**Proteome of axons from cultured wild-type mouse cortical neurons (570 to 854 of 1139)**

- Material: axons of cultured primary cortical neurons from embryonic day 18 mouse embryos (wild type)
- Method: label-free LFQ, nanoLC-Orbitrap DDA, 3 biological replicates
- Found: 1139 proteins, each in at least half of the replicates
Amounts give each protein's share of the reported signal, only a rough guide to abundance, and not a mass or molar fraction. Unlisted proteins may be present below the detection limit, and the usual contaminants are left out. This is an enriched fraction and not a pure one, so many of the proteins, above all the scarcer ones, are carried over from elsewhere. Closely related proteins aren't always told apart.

- Cyfip2 Cytoplasmic FMR1-interacting protein 2 | 160 ppm
- Camk2a Calcium/calmodulin-dependent protein kinase type II subunit alpha | 160 ppm
- Sgta Small glutamine-rich tetratricopeptide repeat-containing protein alpha | 150 ppm
- Mfge8 Lactadherin | 150 ppm
- Ndufa12 NADH dehydrogenase [ubiquinone] 1 alpha subcomplex subunit 12 | 150 ppm
- Map4 Microtubule-associated protein 4 | 150 ppm
- Erp29 Endoplasmic reticulum resident protein 29 | 150 ppm
- Tpm1 Tropomyosin alpha-1 chain | 150 ppm
- Get3 ATPase GET3 | 150 ppm
- Psmc2 26S proteasome regulatory subunit 7 | 150 ppm
- Prps1/Prps2 Ribose-phosphate pyrophosphokinase 1 | 150 ppm
- Lin7c Protein lin-7 homolog C | 150 ppm
- Auh Methylglutaconyl-CoA hydratase, mitochondrial | 150 ppm
- Sh3bgrl Adapter Sh3bgrl | 150 ppm
- Atox1 Copper transport protein ATOX1 | 150 ppm
- Nrcam Neuronal cell adhesion molecule | 140 ppm
- Skp1 S-phase kinase-associated protein 1 | 140 ppm
- Csnk2b Casein kinase II subunit beta | 140 ppm
- Lap3 Cytosol aminopeptidase | 140 ppm
- Glo1 Lactoylglutathione lyase | 140 ppm
- Eef1b Elongation factor 1-beta | 140 ppm
- Hsd17b4 Peroxisomal multifunctional enzyme type 2 | 140 ppm
- Ttyh3 Protein tweety homolog 3 | 140 ppm
- Gnb5 Guanine nucleotide-binding protein subunit beta-5 | 140 ppm
- Trim2 Tripartite motif-containing protein 2 | 140 ppm
- Gng3 Guanine nucleotide-binding protein G(I)/G(S)/G(O) subunit gamma-3 | 140 ppm
- Napa Alpha-soluble NSF attachment protein | 140 ppm
- Stx7 Syntaxin-7 | 140 ppm
- Atp6v0c V-type proton ATPase 16 kDa proteolipid subunit c | 140 ppm
- Atad1 Outer mitochondrial transmembrane helix translocase | 140 ppm
- Eloc Elongin-C | 140 ppm
- Hk2 Hexokinase-2 | 140 ppm
- Wars1 Tryptophan--tRNA ligase, cytoplasmic | 140 ppm
- Atp1b2 Sodium/potassium-transporting ATPase subunit beta-2 | 140 ppm
- Matr3 Matrin-3 | 130 ppm
- Cadm4 Cell adhesion molecule 4 | 130 ppm
- Rplp0 Large ribosomal subunit protein uL10 | 130 ppm
- Gpd1l Glycerol-3-phosphate dehydrogenase 1-like protein | 130 ppm
- Ndufa6 NADH dehydrogenase [ubiquinone] 1 alpha subcomplex subunit 6 | 130 ppm
- Ly6h Lymphocyte antigen 6H | 130 ppm
- Rap2b/Rap2c Ras-related protein Rap-2b | 130 ppm
- Rab18 Ras-related protein Rab-18 | 130 ppm
- Eef1d Elongation factor 1-delta | 130 ppm
- Atp5f1e ATP synthase F(1) complex subunit epsilon, mitochondrial | 130 ppm
- Nfasc Neurofascin | 130 ppm
- Npm1 Nucleophosmin | 130 ppm
- Hspa12a Heat shock 70 kDa protein 12A | 130 ppm
- Pgam5 Serine/threonine-protein phosphatase PGAM5, mitochondrial | 130 ppm
- Rtcb RNA-splicing ligase RtcB homolog | 130 ppm
- Ndufs5 NADH dehydrogenase [ubiquinone] iron-sulfur protein 5 | 130 ppm
- Ppp2r2a Serine/threonine-protein phosphatase 2A 55 kDa regulatory subunit B alpha isoform | 130 ppm
- Gpc6 Glypican-6 | 130 ppm
- Ndufa4 Cytochrome c oxidase subunit NDUFA4 | 130 ppm
- Ykt6 Synaptobrevin homolog YKT6 | 130 ppm
- Ndrg1 Protein NDRG1 | 130 ppm
- Strn4 Striatin-4 | 120 ppm
- Dars1 Aspartate--tRNA ligase, cytoplasmic | 120 ppm
- Aco1 Cytoplasmic aconitate hydratase | 120 ppm
- Pc Pyruvate carboxylase, mitochondrial | 120 ppm
- Hnrnpab Heterogeneous nuclear ribonucleoprotein A/B | 120 ppm
- Ipo5 Importin-5 | 120 ppm
- Cstb Cystatin-B | 120 ppm
- Erc1 ELKS/Rab6-interacting/CAST family member 1 | 120 ppm
- H2az2/H2az1 Histone H2A.V | 120 ppm
- Por NADPH--cytochrome P450 reductase | 120 ppm
- Dnaja1 DnaJ homolog subfamily A member 1 | 120 ppm
- Asns Asparagine synthetase [glutamine-hydrolyzing] | 120 ppm
- Map1a Microtubule-associated protein 1A | 120 ppm
- Phyhipl Phytanoyl-CoA hydroxylase-interacting protein-like | 120 ppm
- Pitpna Phosphatidylinositol transfer protein alpha isoform | 120 ppm
- Mapre2 Microtubule-associated protein RP/EB family member 2 | 120 ppm
- Psma4 Proteasome subunit alpha type-4 | 120 ppm
- Uchl3/Uchl4 Ubiquitin carboxyl-terminal hydrolase isozyme L3 | 120 ppm
- Hnrnpl Heterogeneous nuclear ribonucleoprotein L | 120 ppm
- Ehd1 EH domain-containing protein 1 | 120 ppm
- Gda Guanine deaminase | 120 ppm
- Ddx5 Probable ATP-dependent RNA helicase DDX5 | 120 ppm
- Nsdhl Sterol-4-alpha-carboxylate 3-dehydrogenase, decarboxylating | 120 ppm
- Prkcsh Glucosidase 2 subunit beta | 120 ppm
- Tsn Translin | 120 ppm
- Idi1 Isopentenyl-diphosphate Delta-isomerase 1 | 120 ppm
- Ncdn Neurochondrin | 110 ppm
- Atp6v1c1 V-type proton ATPase subunit C 1 | 110 ppm
- Atp6v1g1 V-type proton ATPase subunit G 1 | 110 ppm
- Cplx2 Complexin-2 | 110 ppm
- Ddost Dolichyl-diphosphooligosaccharide--protein glycosyltransferase 48 kDa subunit | 110 ppm
- Glod4 Glyoxalase domain-containing protein 4 | 110 ppm
- Nefl Neurofilament light polypeptide | 110 ppm
- Rps4x Small ribosomal subunit protein eS4 | 110 ppm
- Tomm22 Mitochondrial import receptor subunit TOM22 homolog | 110 ppm
- Chl1 Neural cell adhesion molecule L1-like protein | 110 ppm
- Gng4 Guanine nucleotide-binding protein G(I)/G(S)/G(O) subunit gamma-4 | 110 ppm
- Pin1 Peptidyl-prolyl cis-trans isomerase NIMA-interacting 1 | 110 ppm
- Manf Mesencephalic astrocyte-derived neurotrophic factor | 110 ppm
- Chchd3 MICOS complex subunit Mic19 | 110 ppm
- Rack1 Small ribosomal subunit protein RACK1 | 110 ppm
- Atp5mk ATP synthase F(0) complex subunit k, mitochondrial | 110 ppm
- Macroh2a2 Core histone macro-H2A.2 | 110 ppm
- Cd81 CD81 antigen | 110 ppm
- Agk Acylglycerol kinase, mitochondrial | 110 ppm
- Ahcyl1 S-adenosylhomocysteine hydrolase-like protein 1 | 110 ppm
- Pdxk Pyridoxal kinase | 110 ppm
- Rps16 Small ribosomal subunit protein uS9 | 110 ppm
- Nbea Neurobeachin | 110 ppm
- Slc6a1 Sodium- and chloride-dependent GABA transporter 1 | 110 ppm
- Gpc4 Glypican-4 | 110 ppm
- Prune1 Exopolyphosphatase PRUNE1 | 110 ppm
- Ndufa2 NADH dehydrogenase [ubiquinone] 1 alpha subcomplex subunit 2 | 110 ppm
- Rps13 Small ribosomal subunit protein uS15 | 110 ppm
- Rab4a Ras-related protein Rab-4A | 110 ppm
- Cnpy2 Protein canopy homolog 2 | 110 ppm
- Dlg1 Disks large homolog 1 | 110 ppm
- Actr1b Beta-centractin | 110 ppm
- Ola1 Obg-like ATPase 1 | 100 ppm
- Pgm1 Phosphoglucomutase-1 | 100 ppm
- Rpl12 Large ribosomal subunit protein uL11 | 100 ppm
- Ephx1 Epoxide hydrolase 1 | 100 ppm
- Acox1 Peroxisomal acyl-coenzyme A oxidase 1 | 100 ppm
- Clip2 CAP-Gly domain-containing linker protein 2 | 100 ppm
- Pdia4 Protein disulfide-isomerase A4 | 100 ppm
- Rps3a Small ribosomal subunit protein eS1 | 100 ppm
- Hmgb1 High mobility group protein B1 | 100 ppm
- Ppp1ca Serine/threonine-protein phosphatase PP1-alpha catalytic subunit | 100 ppm
- Crk Adapter molecule crk | 100 ppm
- Cntfr Ciliary neurotrophic factor receptor subunit alpha | 99 ppm
- Ogdhl 2-oxoglutarate dehydrogenase-like, mitochondrial | 99 ppm
- Rpn2 Dolichyl-diphosphooligosaccharide--protein glycosyltransferase subunit 2 | 99 ppm
- Rab6a Ras-related protein Rab-6A | 99 ppm
- Timm13 Mitochondrial import inner membrane translocase subunit Tim13 | 98 ppm
- Ddt D-dopachrome decarboxylase | 98 ppm
- Rpl27 Large ribosomal subunit protein eL27 | 97 ppm
- Rpl4 Large ribosomal subunit protein uL4 | 97 ppm
- Septin6 Septin-6 | 97 ppm
- Ckap4 Cytoskeleton-associated protein 4 | 97 ppm
- Ddx3x/D1Pas1 ATP-dependent RNA helicase DDX3X | 96 ppm
- Ppfia2 Liprin-alpha-2 | 96 ppm
- Ctsd Cathepsin D | 95 ppm
- Ncl Nucleolin | 95 ppm
- Cyp51a1 Lanosterol 14-alpha demethylase | 95 ppm
- Rps12 Small ribosomal subunit protein eS12 | 94 ppm
- Ubqln2 Ubiquilin-2 | 94 ppm
- Gfap Glial fibrillary acidic protein | 94 ppm
- Nono Non-POU domain-containing octamer-binding protein | 94 ppm
- Letm1 Mitochondrial proton/calcium exchanger protein | 94 ppm
- Anxa5 Annexin A5 | 94 ppm
- Aprt Adenine phosphoribosyltransferase | 94 ppm
- Pld3 5'-3' exonuclease PLD3 | 93 ppm
- Cfl2 Cofilin-2 | 92 ppm
- Srcin1 SRC kinase signaling inhibitor 1 | 92 ppm
- Cndp2 Cytosolic non-specific dipeptidase | 92 ppm
- Nudc Nuclear migration protein nudC | 91 ppm
- Impa1 Inositol monophosphatase 1 | 91 ppm
- Pfdn2 Prefoldin subunit 2 | 90 ppm
- Add2 Beta-adducin | 90 ppm
- Bcat1 Branched-chain-amino-acid aminotransferase, cytosolic | 90 ppm
- Ergic1 Endoplasmic reticulum-Golgi intermediate compartment protein 1 | 89 ppm
- Capza1 F-actin-capping protein subunit alpha-1 | 89 ppm
- Vps26b Vacuolar protein sorting-associated protein 26B | 89 ppm
- Anp32a Acidic leucine-rich nuclear phosphoprotein 32 family member A | 89 ppm
- Ndufb8 NADH dehydrogenase [ubiquinone] 1 beta subcomplex subunit 8, mitochondrial | 89 ppm
- Pdcd5 Programmed cell death protein 5 | 88 ppm
- Ptprs Receptor-type tyrosine-protein phosphatase S | 88 ppm
- Ndufb6 NADH dehydrogenase [ubiquinone] 1 beta subcomplex subunit 6 | 88 ppm
- Mrpl12 Large ribosomal subunit protein bL12m | 88 ppm
- Ndufs8 NADH dehydrogenase [ubiquinone] iron-sulfur protein 8, mitochondrial | 87 ppm
- Alg2 Alpha-1,3/1,6-mannosyltransferase ALG2 | 87 ppm
- Nipsnap1 Protein NipSnap homolog 1 | 86 ppm
- Aldh18a1 Delta-1-pyrroline-5-carboxylate synthase | 86 ppm
- Ctnnd2 Catenin delta-2 | 86 ppm
- Ndrg2 Protein NDRG2 | 86 ppm
- Gdap1l1 Ganglioside-induced differentiation-associated protein 1-like 1 | 86 ppm
- App Amyloid-beta precursor protein | 85 ppm
- Fth1 Ferritin heavy chain | 85 ppm
- Erp44 Endoplasmic reticulum resident protein 44 | 85 ppm
- Slc25a1 Tricarboxylate transport protein, mitochondrial | 84 ppm
- Paics Bifunctional phosphoribosylaminoimidazole carboxylase/phosphoribosylaminoimidazole succinocarboxamide synthetase | 84 ppm
- Ndrg3 Protein NDRG3 | 84 ppm
- Acad9 Complex I assembly factor ACAD9, mitochondrial | 84 ppm
- Hdhd2 Haloacid dehalogenase-like hydrolase domain-containing protein 2 | 83 ppm
- Pcsk1n ProSAAS | 83 ppm
- Ndufb7 NADH dehydrogenase [ubiquinone] 1 beta subcomplex subunit 7 | 83 ppm
- Septin2 Septin-2 | 83 ppm
- Cttn Src substrate cortactin | 83 ppm
- Nedd8 Ubiquitin-like protein NEDD8 | 82 ppm
- Samm50 Sorting and assembly machinery component 50 homolog | 82 ppm
- Lonp1 Lon protease homolog, mitochondrial | 82 ppm
- Ndufc2 NADH dehydrogenase [ubiquinone] 1 subunit C2 | 81 ppm
- Pa2g4 Proliferation-associated protein 2G4 | 81 ppm
- Pygm Glycogen phosphorylase, muscle form | 80 ppm
- Aldh1b1 Aldehyde dehydrogenase X, mitochondrial | 79 ppm
- Atad3a ATPase family AAA domain-containing protein 3A | 79 ppm
- Reep5 Receptor expression-enhancing protein 5 | 79 ppm
- Gdpd1 Lysophospholipase D GDPD1 | 78 ppm
- Rpl6 Large ribosomal subunit protein eL6 | 78 ppm
- Pcyox1 Prenylcysteine oxidase 1 | 77 ppm
- Psmc4 26S proteasome regulatory subunit 6B | 77 ppm
- Rgma Repulsive guidance molecule A | 77 ppm
- Serpinh1 Serpin H1 | 76 ppm
- Nucb1 Nucleobindin-1 | 76 ppm
- Apoo MICOS complex subunit Mic26 | 76 ppm
- Plcb1 1-phosphatidylinositol 4,5-bisphosphate phosphodiesterase beta-1 | 76 ppm
- Ehd3 EH domain-containing protein 3 | 76 ppm
- Rps15a Small ribosomal subunit protein uS8 | 76 ppm
- Pcbp1 Poly(rC)-binding protein 1 | 76 ppm
- Mcu Calcium uniporter protein, mitochondrial | 76 ppm
- Eif4a2 Eukaryotic initiation factor 4A-II | 75 ppm
- Slc8a1 Sodium/calcium exchanger 1 | 74 ppm
- Hsdl1 Inactive hydroxysteroid dehydrogenase-like protein 1 | 74 ppm
- Psmd8 26S proteasome non-ATPase regulatory subunit 8 | 74 ppm
- Atat1 Alpha-tubulin N-acetyltransferase 1 | 74 ppm
- Timm10 Mitochondrial import inner membrane translocase subunit Tim10 | 73 ppm
- Nipsnap2 Protein NipSnap homolog 2 | 73 ppm
- Hapln1 Hyaluronan and proteoglycan link protein 1 | 72 ppm
- Rps19 Small ribosomal subunit protein eS19 | 72 ppm
- Gdap1 Ganglioside-induced differentiation-associated protein 1 | 72 ppm
- Txnl1 Thioredoxin-like protein 1 | 72 ppm
- Acadm Medium-chain specific acyl-CoA dehydrogenase, mitochondrial | 71 ppm
- Igsf3 Immunoglobulin superfamily member 3 | 71 ppm
- Slc1a4 Neutral amino acid transporter A | 71 ppm
- Vbp1 Prefoldin subunit 3 | 71 ppm
- Prkar2a cAMP-dependent protein kinase type II-alpha regulatory subunit | 70 ppm
- Txndc17 Thioredoxin domain-containing protein 17 | 70 ppm
- Ruvbl2 RuvB-like 2 | 70 ppm
- Rab1b Ras-related protein Rab-1B | 70 ppm
- Crot Peroxisomal carnitine O-octanoyltransferase | 69 ppm
- Pak2 Serine/threonine-protein kinase PAK 2 | 68 ppm
- Lss Lanosterol synthase | 68 ppm
- Tmed7 Transmembrane emp24 domain-containing protein 7 | 68 ppm
- Prxl2a Peroxiredoxin-like 2A | 68 ppm
- Dnaja2 DnaJ homolog subfamily A member 2 | 68 ppm
- Hnrnpc Heterogeneous nuclear ribonucleoproteins C1/C2 | 68 ppm
- Tpp2 Tripeptidyl-peptidase 2 | 67 ppm
- Adss2 Adenylosuccinate synthetase isozyme 2 | 67 ppm
- Ndufs7 NADH dehydrogenase [ubiquinone] iron-sulfur protein 7, mitochondrial | 67 ppm
- Rpl10a Large ribosomal subunit protein uL1 | 66 ppm
- Gria2 Glutamate receptor 2 | 66 ppm
- Hnrnpr Heterogeneous nuclear ribonucleoprotein Q | 65 ppm
- Crym Ketimine reductase mu-crystallin | 65 ppm
- Prmt1 Protein arginine N-methyltransferase 1 | 65 ppm
- Dhx9 ATP-dependent RNA helicase A | 65 ppm
- Etfdh Electron transfer flavoprotein-ubiquinone oxidoreductase, mitochondrial | 63 ppm
- Kctd12 BTB/POZ domain-containing protein KCTD12 | 63 ppm
- Mpc2 Mitochondrial pyruvate carrier 2 | 63 ppm
- Ap3b2 AP-3 complex subunit beta-2 | 63 ppm
- Rpl30 Large ribosomal subunit protein eL30 | 62 ppm
- Rps18 Small ribosomal subunit protein uS13 | 62 ppm
- Calu Calumenin | 62 ppm
- Grb2 Growth factor receptor-bound protein 2 | 62 ppm
- Hars1 Histidine--tRNA ligase, cytoplasmic | 62 ppm
- Nedd4 E3 ubiquitin-protein ligase NEDD4 | 62 ppm
- Rras2 Ras-related protein R-Ras2 | 62 ppm
- Prkcb Protein kinase C beta type | 62 ppm
- Vapb Vesicle-associated membrane protein-associated protein B | 62 ppm
- Arf5 ADP-ribosylation factor 5 | 62 ppm
- Gnai3 Guanine nucleotide-binding protein G(i) subunit alpha-3 | 62 ppm
- Fyn Tyrosine-protein kinase Fyn | 62 ppm
- Rab5a Ras-related protein Rab-5A | 61 ppm
- Rps20 Small ribosomal subunit protein uS10 | 61 ppm
- Sdcbp Syntenin-1 | 61 ppm
- Sirpa Tyrosine-protein phosphatase non-receptor type substrate 1 | 61 ppm
- Acaa2 3-ketoacyl-CoA thiolase, mitochondrial | 61 ppm
- Adgrl1 Adhesion G protein-coupled receptor L1 | 61 ppm
- Rab35 Ras-related protein Rab-35 | 60 ppm
- Prrt2 Proline-rich transmembrane protein 2 | 60 ppm
- Robo2 Roundabout homolog 2 | 60 ppm
- Erlin2 Erlin-2 | 59 ppm
- Set Protein SET | 59 ppm
- Slc1a2 Excitatory amino acid transporter 2 | 59 ppm
- Wasf1 Actin-binding protein WASF1 | 59 ppm
- Ube2m NEDD8-conjugating enzyme Ubc12 | 59 ppm
- Hpca Neuron-specific calcium-binding protein hippocalcin | 59 ppm
- Prdm16 Histone-lysine N-methyltransferase PRDM16 | 59 ppm
- Macf1 Microtubule-actin cross-linking factor 1, isoforms 1/2/3/4 | 59 ppm
- Pdhx Pyruvate dehydrogenase protein X component, mitochondrial | 59 ppm
- Maoa Amine oxidase [flavin-containing] A | 59 ppm
- Ndufb9 NADH dehydrogenase [ubiquinone] 1 beta subcomplex subunit 9 | 59 ppm
- Psmd13 26S proteasome non-ATPase regulatory subunit 13 | 58 ppm
- Ranbp1 Ran-specific GTPase-activating protein | 58 ppm
- Ntrk2 BDNF/NT-3 growth factors receptor | 58 ppm
- Rpl13 Large ribosomal subunit protein eL13 | 58 ppm
- Naxd ATP-dependent (S)-NAD(P)H-hydrate dehydratase | 58 ppm
- Nipsnap3b Protein NipSnap homolog 3B | 57 ppm
- Stoml2 Stomatin-like protein 2, mitochondrial | 57 ppm
- Eef1a2 Elongation factor 1-alpha 2 | 57 ppm
- Snrpd3 Small nuclear ribonucleoprotein Sm D3 | 57 ppm